**Angiotensin II infusion and the aortic proteome of Ldlr-deficient mice (1 to 179 of 359)**

Ldlr-/- mice develop hypercholesterolaemia. Like Apoe-/- mice, they form abdominal aortic aneurysms, mainly suprarenal, when infused with angiotensin II. Male mice received angiotensin II or saline by osmotic minipump for 14 or 28 days. Each aorta was cut into eight segments, which are combined here.

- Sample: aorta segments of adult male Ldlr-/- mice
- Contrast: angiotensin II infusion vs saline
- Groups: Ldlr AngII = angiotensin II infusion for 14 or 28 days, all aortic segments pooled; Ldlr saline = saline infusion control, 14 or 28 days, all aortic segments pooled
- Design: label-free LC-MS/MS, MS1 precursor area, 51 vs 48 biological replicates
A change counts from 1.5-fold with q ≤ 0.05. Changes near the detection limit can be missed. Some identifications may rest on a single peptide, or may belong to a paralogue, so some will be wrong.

Of 1093 proteins tested, 232 were higher and 127 lower in “Ldlr AngII” than in “Ldlr saline”.

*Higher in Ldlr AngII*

| Gene | Protein | Factor | Same direction in | q |
| --- | --- | --- | --- | --- |
| Ppic | Peptidyl-prolyl cis-trans isomerase C | 11-fold | 36/36 | 2e-06 |
| Lcp1 | Plastin-2 | 6-fold | 43/44 | 2e-05 |
| Mrc2 | C-type mannose receptor 2 | 4.4-fold | 36/39 | 1e-07 |
| Rps19 | Small ribosomal subunit protein eS19 | 3.9-fold | 32/34 | 0.01 |
| Serpinb1a | Leukocyte elastase inhibitor A | 3.9-fold | 26/27 | 0.0006 |
| Lgals3 | Galectin-3 | 3.9-fold | 42/42 | 0.009 |
| Mpc2 | Mitochondrial pyruvate carrier 2 | 3.7-fold | 34/37 | 5e-05 |
| Fkbp10 | Peptidyl-prolyl cis-trans isomerase FKBP10 | 3.7-fold | 47/47 | 1e-08 |
| Ccn2 | CCN family member 2 | 3.7-fold | 28/30 | 0.004 |
| Col3a1 | Collagen alpha-1(III) chain | 3.7-fold | 28/30 | 0.01 |
| Prrc1 | Protein PRRC1 | 3.6-fold | 27/27 | 1e-06 |
| Pck1 | Phosphoenolpyruvate carboxykinase, cytosolic [GTP] | 3.5-fold | 29/32 | 0.0005 |
| Serpinf1 | Pigment epithelium-derived factor | 3.3-fold | 32/35 | 0.0001 |
| Abhd5 | 1-acylglycerol-3-phosphate O-acyltransferase ABHD5 | 3.3-fold | 30/30 | 4e-06 |
| Coro1a | Coronin-1A | 3.2-fold | 38/41 | 0.004 |
| Dab2 | Disabled homolog 2 | 3.1-fold | 27/28 | 0.003 |
| Myh9 | Myosin-9 | 3.1-fold | 48/50 | 1e-13 |
| Fn1 | Fibronectin | 3-fold | 51/51 | 1e-20 |
| C1qb | Complement C1q subcomponent subunit B | 2.9-fold | 27/31 | 3e-05 |
| Rps16 | Small ribosomal subunit protein uS9 | 2.9-fold | 29/29 | 0.01 |
| Mgll | Monoglyceride lipase | 2.9-fold | 33/34 | 4e-06 |
| Rpl23 | Large ribosomal subunit protein uL14 | 2.9-fold | 32/35 | 2e-06 |
| Ndufs2 | NADH dehydrogenase [ubiquinone] iron-sulfur protein 2, mitochondrial | 2.8-fold | 29/31 | 5e-06 |
| Copb1 | Coatomer subunit beta | 2.8-fold | 38/39 | 1e-08 |
| Lrrc59 | Leucine-rich repeat-containing protein 59 | 2.8-fold | 43/46 | 2e-09 |
| Thy1 | Thy-1 membrane glycoprotein | 2.7-fold | 42/44 | 0.001 |
| Vamp8 | Vesicle-associated membrane protein 8 | 2.7-fold | 26/28 | 0.04 |
| Adhfe1 | Hydroxyacid-oxoacid transhydrogenase, mitochondrial | 2.6-fold | 33/34 | 1e-05 |
| Ctsa | Lysosomal protective protein | 2.6-fold | 37/40 | 0.03 |
| Acaca | Acetyl-CoA carboxylase 1 | 2.5-fold | 36/37 | 3e-06 |
| Tmed4 | Transmembrane emp24 domain-containing protein 4 | 2.5-fold | 33/35 | 0.0002 |
| Sec23ip | SEC23-interacting protein | 2.5-fold | 33/34 | 0.001 |
| Rpl5 | Large ribosomal subunit protein uL18 | 2.5-fold | 44/48 | 4e-07 |
| Serpinh1 | Serpin H1 | 2.5-fold | 51/51 | 1e-16 |
| Fth1 | Ferritin heavy chain | 2.4-fold | 40/43 | 0.0004 |
| Phb2 | Prohibitin-2 | 2.4-fold | 39/42 | 9e-07 |
| Gm10020 | Ribosomal protein L15 | 2.4-fold | 34/38 | 7e-06 |
| Tmod3 | Tropomodulin-3 | 2.4-fold | 33/34 | 3e-05 |
| Isoc2a | Isochorismatase domain-containing protein 2A | 2.4-fold | 29/34 | 0.01 |
| Fgb | Fibrinogen beta chain | 2.4-fold | 41/51 | 8e-08 |
| Ssr4 | Signal sequence receptor, delta | 2.4-fold | 26/29 | 0.001 |
| Hdlbp | Vigilin | 2.4-fold | 44/46 | 1e-08 |
| Glul | Glutamine synthetase | 2.4-fold | 46/51 | 7e-08 |
| Mccc1 | Methylcrotonoyl-CoA carboxylase subunit alpha, mitochondrial | 2.4-fold | 37/40 | 2e-05 |
| Apob | Apolipoprotein B-100 | 2.4-fold | 40/46 | 2e-05 |
| Snrpe | Small nuclear ribonucleoprotein E | 2.4-fold | 41/44 | 7e-08 |
| Eif3b | Eukaryotic translation initiation factor 3 subunit B | 2.3-fold | 45/47 | 2e-08 |
| Ctsh | Pro-cathepsin H | 2.3-fold | 26/28 | 3e-05 |
| Rpl38 | Large ribosomal subunit protein eL38 | 2.3-fold | 39/42 | 2e-05 |
| Rps25 | Small ribosomal subunit protein eS25 | 2.3-fold | 34/38 | 4e-05 |
| Lamp2 | Lysosome-associated membrane glycoprotein 2 | 2.3-fold | 23/27 | 0.001 |
| Lipe | Hormone-sensitive lipase | 2.3-fold | 27/32 | 0.002 |
| Nucb2 | Nucleobindin-2 | 2.3-fold | 35/40 | 6e-06 |
| Eif5 | Eukaryotic translation initiation factor 5 | 2.3-fold | 22/28 | 0.003 |
| Sh3gl1 | Endophilin-A2 | 2.3-fold | 30/36 | 2e-05 |
| Plec | Plectin | 2.3-fold | 47/50 | 2e-09 |
| Slc25a5 | ADP/ATP translocase 2 | 2.3-fold | 43/46 | 2e-07 |
| Ckap4 | Cytoskeleton-associated protein 4 | 2.3-fold | 51/51 | 2e-24 |
| Ca3 | Carbonic anhydrase 3 | 2.3-fold | 47/51 | 4e-08 |
| Ucp1 | Mitochondrial brown fat uncoupling protein 1 | 2.3-fold | 32/40 | 0.002 |
| Fasn | Fatty acid synthase | 2.3-fold | 42/51 | 5e-05 |
| Etfdh | Electron transfer flavoprotein-ubiquinone oxidoreductase, mitochondrial | 2.3-fold | 36/45 | 9e-05 |
| Clybl | Citramalyl-CoA lyase, mitochondrial | 2.2-fold | 27/33 | 0.0005 |
| Rpl4 | Large ribosomal subunit protein uL4 | 2.2-fold | 45/47 | 2e-13 |
| Cotl1 | Coactosin-like protein | 2.2-fold | 31/39 | 0.004 |
| Fbln1 | Fibulin-1 | 2.2-fold | 28/35 | 0.02 |
| Letm1 | Mitochondrial proton/calcium exchanger protein | 2.2-fold | 28/31 | 4e-05 |
| Sfxn1 | Sideroflexin-1 | 2.2-fold | 44/47 | 5e-08 |
| Cpq | Carboxypeptidase Q | 2.2-fold | 28/30 | 0.008 |
| Fabp5 | Fatty acid-binding protein 5 | 2.2-fold | 45/50 | 6e-08 |
| S100a9 | Protein S100-A9 | 2.2-fold | 28/36 | 0.004 |
| Arf5 | ADP-ribosylation factor 5 | 2.2-fold | 33/35 | 0.007 |
| Thbs1 | Thrombospondin 1 | 2.2-fold | 48/51 | 4e-09 |
| Ndufv1 | NADH dehydrogenase [ubiquinone] flavoprotein 1, mitochondrial | 2.2-fold | 34/44 | 0.0001 |
| Cpt2 | Carnitine O-palmitoyltransferase 2, mitochondrial | 2.1-fold | 35/38 | 7e-05 |
| Rcn3 | Reticulocalbin-3 | 2.1-fold | 47/50 | 2e-12 |
| Rap1b | Ras-related protein Rap-1b | 2.1-fold | 28/31 | 6e-08 |
| Tpm4 | Tropomyosin alpha-4 chain | 2.1-fold | 50/51 | 3e-19 |
| Xpnpep1 | X-prolyl aminopeptidase (Aminopeptidase P) 1, soluble, isoform CRA_b | 2.1-fold | 35/38 | 4e-05 |
| Pcx | Pyruvate carboxylase | 2.1-fold | 42/51 | 7e-05 |
| Ndufa10 | NADH dehydrogenase [ubiquinone] 1 alpha subcomplex subunit 10, mitochondrial | 2.1-fold | 32/41 | 0.001 |
| Ephx2 | Bifunctional epoxide hydrolase 2 | 2.1-fold | 45/47 | 2e-05 |
| Uggt1 | UDP-glucose:glycoprotein glucosyltransferase 1 | 2.1-fold | 36/40 | 1e-05 |
| Gpx7 | Glutathione peroxidase 7 | 2.1-fold | 33/42 | 0.004 |
| Scarb2 | Lysosome membrane protein 2 | 2.1-fold | 26/28 | 0.001 |
| Copg1 | Coatomer subunit gamma-1 | 2-fold | 41/45 | 2e-06 |
| Rhog | Rho-related GTP-binding protein RhoG | 2-fold | 34/36 | 1e-06 |
| Bphl | Serine hydrolase BPHL | 2-fold | 21/26 | 0.002 |
| Plin1 | Perilipin-1 | 2-fold | 41/50 | 0.002 |
| Uap1l1 | UDP-N-acetylhexosamine pyrophosphorylase-like protein 1 | 2-fold | 24/28 | 0.004 |

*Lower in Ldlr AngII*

| Gene name | Protein | Factor | Same direction in | q |
| --- | --- | --- | --- | --- |
| Pgm5 | Phosphoglucomutase-like protein 5 | 3.4-fold | 45/48 | 8e-16 |
| Septin6 | Septin-6 | 3.1-fold | 8/9 | 0.0007 |
| Hspa2 | Heat shock-related 70 kDa protein 2 | 3.1-fold | 39/41 | 3e-15 |
| Inmt | Indolethylamine N-methyltransferase | 3-fold | 15/17 | 8e-10 |
| Tppp3 | Tubulin polymerization-promoting protein family member 3 | 3-fold | 50/50 | 3e-22 |
| Tnxb | Protein Tnxb | 3-fold | 21/21 | 4e-10 |
| Ogn | Mimecan | 2.9-fold | 46/50 | 1e-13 |
| Itga8 | Integrin alpha-8 | 2.9-fold | 41/45 | 4e-10 |
| Pawr | PRKC apoptosis WT1 regulator protein | 2.7-fold | 42/46 | 1e-09 |
| Hspb6 | Heat shock protein beta-6 | 2.7-fold | 39/43 | 4e-10 |
| Dag1 | Dystroglycan 1 | 2.6-fold | 28/33 | 7e-05 |
| Myl9 | Myosin regulatory light polypeptide 9 | 2.6-fold | 50/51 | 2e-16 |
| Dstn | Destrin | 2.6-fold | 50/51 | 5e-18 |
| Ltbp4 | Latent-transforming growth factor beta-binding protein 4 | 2.6-fold | 50/51 | 1e-10 |
| Hp | Haptoglobin | 2.5-fold | 29/37 | 3e-05 |
| Prkg1 | cGMP-dependent protein kinase 1 | 2.5-fold | 11/12 | 4e-05 |
| Gstm1 | Glutathione S-transferase Mu 1 | 2.5-fold | 50/50 | 8e-19 |
| Enah | Protein enabled homolog | 2.5-fold | 44/44 | 7e-15 |
| Zyx | Zyxin | 2.4-fold | 47/51 | 1e-13 |
| Ppp1r14a | Protein phosphatase 1 regulatory subunit 14A | 2.4-fold | 28/31 | 1e-07 |
| Fmo2 | Dimethylaniline monooxygenase [N-oxide-forming] 2 | 2.4-fold | 49/50 | 2e-15 |
| Ckb | Creatine kinase B-type | 2.4-fold | 44/49 | 6e-09 |
| Cald1 | Protein Cald1 | 2.4-fold | 48/49 | 2e-12 |
| Pygm | Glycogen phosphorylase, muscle form | 2.4-fold | 16/19 | 0.001 |
| Tagln2 | Transgelin-2 | 2.3-fold | 50/51 | 1e-16 |
| Tagln | Transgelin | 2.3-fold | 44/51 | 4e-10 |
| Acta2 | Actin, aortic smooth muscle | 2.3-fold | 44/50 | 1e-08 |
| Plin4 | Perilipin-4 | 2.3-fold | 47/51 | 5e-10 |
| Lpp | Lipoma-preferred partner homolog | 2.3-fold | 47/51 | 6e-12 |
| Tes | Putative uncharacterized protein Tes | 2.2-fold | 40/46 | 2e-11 |
| Tns1 | Tensin-1 | 2.2-fold | 50/51 | 3e-13 |
| Smtn | Smoothelin | 2.2-fold | 48/50 | 7e-11 |
| Mylk | Myosin light chain kinase, smooth muscle | 2.2-fold | 50/51 | 1e-14 |
| Cavin3 | Caveolae-associated protein 3 | 2.2-fold | 44/50 | 9e-10 |
| Aoc3 | Amine oxidase [copper-containing] 3 | 2.2-fold | 50/51 | 1e-16 |
| Lmcd1 | LIM and cysteine-rich domains protein 1 | 2.2-fold | 47/51 | 2e-12 |
| Mb | Myoglobin | 2.2-fold | 35/38 | 2e-07 |
| Cnn3 | Calponin-3 | 2.2-fold | 50/51 | 5e-18 |
| Cd200 | OX-2 membrane glycoprotein | 2.2-fold | 49/49 | 2e-16 |
| Tgfb1i1 | Transforming growth factor beta-1-induced transcript 1 protein | 2.1-fold | 46/51 | 4e-11 |
| Rsu1 | Ras suppressor protein 1 | 2.1-fold | 51/51 | 7e-21 |
| Csrp1 | Cysteine and glycine-rich protein 1 | 2.1-fold | 46/51 | 2e-12 |
| Fmo3 | Flavin-containing monooxygenase 3 | 2.1-fold | 8/9 | 0.003 |
| Pdlim3 | PDZ and LIM domain protein 3 | 2.1-fold | 40/50 | 5e-07 |
| Ppp1cb | Serine/threonine-protein phosphatase PP1-beta catalytic subunit | 2-fold | 41/45 | 1e-08 |
| Anxa11 | Annexin A11 | 2-fold | 48/50 | 1e-16 |
| Crip2 | Cysteine-rich protein 2 | 2-fold | 46/50 | 5e-10 |
| Bcam | Basal cell adhesion molecule | 2-fold | 46/51 | 2e-11 |
| Lamb2 | Laminin subunit beta-2 | 2-fold | 43/48 | 2e-07 |
| Pdlim7 | PDZ and LIM domain protein 7 | 2-fold | 45/51 | 8e-11 |
| Slmap | Sarcolemmal membrane-associated protein | 2-fold | 29/30 | 7e-09 |
| Myh11 | Myosin-11 | 2-fold | 47/51 | 1e-07 |
| Sh3bgrl | Adapter Sh3bgrl | 2-fold | 48/51 | 2e-12 |
| Pdlim4 | PDZ and LIM domain protein 4 | 2-fold | 30/37 | 3e-06 |
| Cavin1 | Caveolae-associated protein 1 | 2-fold | 48/51 | 3e-11 |
| Retn | Resistin | 1.9-fold | 26/30 | 0.0009 |
| Cuta | Protein CutA | 1.9-fold | 39/45 | 2e-08 |
| Ppp1r7 | Protein phosphatase 1 regulatory subunit 7 | 1.9-fold | 9/10 | 0.003 |
| Lrrfip1 | Leucine-rich repeat flightless-interacting protein 1 | 1.9-fold | 22/26 | 0.0001 |
| Vcl | Vinculin | 1.9-fold | 48/51 | 3e-15 |
| Entpd2 | Ectonucleoside triphosphate diphosphohydrolase 2 | 1.9-fold | 42/50 | 2e-05 |
| Cacna2d1 | Voltage-dependent calcium channel subunit alpha-2/delta-1 | 1.9-fold | 32/39 | 8e-07 |
| Dcn | Decorin | 1.9-fold | 41/51 | 1e-05 |
| Fbln5 | Fibulin-5 | 1.9-fold | 48/51 | 5e-12 |
| Sorbs1 | Sorbin and SH3 domain-containing protein 1 | 1.9-fold | 37/41 | 1e-07 |
| Pdlim1 | PDZ and LIM domain protein 1 | 1.8-fold | 47/51 | 9e-11 |
| Lama4 | Laminin subunit alpha-4 | 1.8-fold | 30/34 | 0.0005 |
| Vasp | Vasodilator-stimulated phosphoprotein | 1.8-fold | 48/50 | 2e-11 |
| Ppia | Peptidyl-prolyl cis-trans isomerase A | 1.8-fold | 49/51 | 2e-11 |
| Fkbp1a | Peptidyl-prolyl cis-trans isomerase FKBP1A | 1.8-fold | 34/39 | 2e-06 |
| Pecam1 | Platelet endothelial cell adhesion molecule | 1.8-fold | 36/38 | 1e-07 |
| Cap2 | Adenylyl cyclase-associated protein 2 | 1.8-fold | 23/28 | 4e-06 |
| Fermt2 | Fermitin family homolog 2 | 1.8-fold | 45/49 | 4e-10 |
| Lmnb2 | Lamin-B2 | 1.8-fold | 30/33 | 1e-05 |
| Dpep1 | Dipeptidase 1 | 1.8-fold | 30/36 | 5e-05 |
| Gstp1 | Glutathione S-transferase P 1 | 1.8-fold | 51/51 | 4e-16 |
| Synpo2 | Synaptopodin-2 | 1.8-fold | 18/22 | 7e-05 |
| F3 | Tissue factor | 1.8-fold | 12/16 | 0.02 |
| Rbp1 | Retinol-binding protein 1 | 1.8-fold | 18/21 | 0.04 |
| Cnn1 | Calponin-1 | 1.8-fold | 42/51 | 3e-06 |
| Sgcd | Delta-sarcoglycan | 1.8-fold | 45/47 | 1e-09 |
| Sgce | Epsilon-sarcoglycan | 1.7-fold | 19/24 | 0.008 |
| Eml2 | Echinoderm microtubule-associated protein-like 2 | 1.7-fold | 44/47 | 8e-10 |
| Mfap4 | Microfibril-associated glycoprotein 4 | 1.7-fold | 26/28 | 0.0003 |
| Mcam | Cell surface glycoprotein MUC18 | 1.7-fold | 44/51 | 4e-08 |
| Parva | Alpha-parvin | 1.7-fold | 42/46 | 7e-07 |
| Impa1 | Inositol (Myo)-1(Or 4)-monophosphatase 1 | 1.7-fold | 40/45 | 7e-09 |
| Ilk | Scaffold protein ILK | 1.7-fold | 48/51 | 1e-09 |
| Myadm | Myeloid-associated differentiation marker | 1.7-fold | 36/38 | 4e-07 |

Proteins of collagen synthesis and fibrosis are higher after angiotensin II, including collagen III, Ppic, Fkbp10, CCN2 and fibronectin. So are immune cell markers such as plastin-2, coronin-1A, C1q and galectin-3. Smooth muscle contractile and signalling proteins are lower, including smooth muscle actin, transgelin, Myl9, caldesmon, cGMP-dependent kinase 1, Hspb6 and Ppp1r14a. Some changes in lipid-handling enzymes (Pck1, Abhd5, Mgll, Plin4) may reflect varying amounts of perivascular fat. The replicates are aortic segments, several from each of only a few mice, so they represent far fewer animals than their number suggests.